## TMEM223, Uncharacterized protein in Gallus gallus

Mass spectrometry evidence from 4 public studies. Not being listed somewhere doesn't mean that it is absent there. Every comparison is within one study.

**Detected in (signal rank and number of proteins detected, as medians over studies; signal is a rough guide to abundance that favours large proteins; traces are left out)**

DT40 cells | #2500 of 4100 (1 study)
chondrogenic micromass culture | #3100 of 5900 (1 study)
midbrain | #3700 of 5800 (1 study)

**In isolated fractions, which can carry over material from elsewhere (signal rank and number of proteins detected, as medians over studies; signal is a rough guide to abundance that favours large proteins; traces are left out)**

DT40 cells, chromatin | #1100 of 4200 (1 study)

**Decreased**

day 15 vs day 1 of chondrogenic culture [chondrogenic micromass cultures from chicken embryonic limb bud chondroprogenitor cells]: 2.4x (n=3)

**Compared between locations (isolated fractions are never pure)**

migrasomes (trypsin) vs cell body [Gallus gallus embryo cells]: 2.6x higher (n=2)